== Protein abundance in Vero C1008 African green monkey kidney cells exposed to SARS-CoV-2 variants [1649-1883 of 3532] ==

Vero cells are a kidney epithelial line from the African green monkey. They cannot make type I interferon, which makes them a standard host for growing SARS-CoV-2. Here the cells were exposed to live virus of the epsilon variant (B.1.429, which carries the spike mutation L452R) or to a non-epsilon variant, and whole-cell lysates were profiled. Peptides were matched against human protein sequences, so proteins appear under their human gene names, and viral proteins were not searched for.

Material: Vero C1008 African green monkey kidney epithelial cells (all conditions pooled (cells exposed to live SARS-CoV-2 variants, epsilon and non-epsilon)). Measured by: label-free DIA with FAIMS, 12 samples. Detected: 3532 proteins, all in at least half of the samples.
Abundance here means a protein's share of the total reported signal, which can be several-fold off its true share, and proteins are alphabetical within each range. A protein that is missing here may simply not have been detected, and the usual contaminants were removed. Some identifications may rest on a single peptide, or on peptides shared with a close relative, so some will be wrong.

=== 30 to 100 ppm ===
  AACS
  ABCE1
  ABCF1
  ACADS
  ACAT2
  ACOT8
  ACY1
  ADRM1
  AHCTF1
  AKTIP
  ALDH6A1
  ANO10
  ANP32B
  AP3S1
  API5
  ARFIP1
  ARHGAP17
  ATP1B1
  ATP5PB
  ATP5PF
  ATP6V0A1
  ATP6V1E1
  ATXN10
  B3GAT3
  BUD31
  C11orf54
  C11orf98
  C12orf57
  CARS1
  CASP6
  CAVIN1
  CBR4
  CBX1
  CCDC47
  CD2BP2
  CDC42BPB
  CDH6
  CHERP
  CHKB
  CHMP4B
  CHMP5
  CLASP2/CLASP1
  CLPB
  CLPX
  CMTR1
  CNPY3
  COIL
  COMT
  CPNE2
  CPT1A
  CUL3
  CUX1
  CYP3A4
  DCAF7
  DCTN6
  DDI2
  DERA
  DHX16
  DHX38
  DHX57/DHX29
  DIMT1
  DNAJC3
  DNAJC7
  DNAJC9
  DNM1
  DPF2
  DPY30
  DR1
  EDC3
  EFR3A
  EHD1
  EIF1AY/EIF1AX
  ELOVL5
  EPN1
  ERLEC1
  ERLIN2
  EXOC6B
  EXOSC5
  FARP1
  FARSA
  FBLN1
  FBN1
  FBXO2
  FIP1L1
  FRG1
  FTO
  FXR2
  GCHFR
  GFUS
  GIT1
  GMFB
  GNAI1
  GNPAT
  GNPDA2
  GRB2
  GTF2B
  GTPBP1
  H1-1
  HACD3
  HINT1
  IDH3G
  ISCA2
  JMJD6
  LAMC1
  LARP4
  LAS1L
  LCLAT1
  LLGL1
  LRBA
  LSS
  LTN1
  LYPLA1
  MESD
  MPHOSPH10
  MRGBP
  MRPL2
  MRPL37
  MRPL45
  MRPS16
  MRPS9
  MTA1
  NAA50
  NACC1
  NARS2
  NDUFAF7
  NECAP2
  NFKB1
  NFU1
  NOC3L
  NOL9
  NPC1
  NPM3
  NUDCD1
  NUDCD2
  NUP160
  OSBPL3
  OTUD6B
  P2RX4
  P4HA2
  PAK1/PAK2
  PALS2
  PARVA
  PCYT1A
  PFKM
  PGAM5
  PHC2/PHC3
  PHLDB1
  PI4KA
  PIN1
  PITPNA
  PKN1
  PLP2
  PNPLA6
  POLR2H
  PPIG
  PPP4R3A
  PPWD1
  PRKAR2B
  PRRC2A
  PSAT1
  PSMB5
  PSME2
  PSME4
  PSMF1
  PTDSS2
  PTPRK
  PWP1
  QTRT1
  RAVER1
  RBKS
  RBM12B
  RBM28
  RCE1
  RDX
  RFC1
  RPL28
  RPL7L1
  RPLP0P6
  RPRD1B
  RRP12
  RSL24D1
  RUFY1
  SAE1
  SCRN1
  SEC31A
  SEH1L
  SELENOF
  SH3BGRL3
  SLC3A1
  SMAD2
  SMARCC2
  SMC2
  SPECC1
  SPG7
  SRP72
  SRPRB
  SRRM1
  SSR1
  STAM
  STAT3
  STX7
  SUGP2
  SUMO3/SUMO2/SUMO4
  TACO1
  TARS2
  TBL1XR1
  TBL3
  TCOF1
  TFCP2
  THEM6
  THOC2
  THOP1
  THRAP3
  TIMM13
  TMED7
  TMTC3
  TOM1
  UBA6
  UBE2O
  UBE3A
  UBTF
  UCHL5
  UCK2
  UNC93B1
  UQCC2
  USP10
  USP8
  VTA1
  WDR18
  WDR36
  WDR43
  WDR46
  WDR77
  YBX1
  ZNF207